APZ42_024164 (Carbonyl reductase), Daphnia magna [A0A0P4XSN9]

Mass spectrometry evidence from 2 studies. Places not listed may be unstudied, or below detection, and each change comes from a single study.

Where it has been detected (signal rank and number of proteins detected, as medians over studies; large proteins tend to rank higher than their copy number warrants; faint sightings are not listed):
  gut [rank 310 of 5000 (1 study)]
  whole body [rank 860 of 4400 (1 study)]
  whole organism [rank 910 of 2300 (1 study)]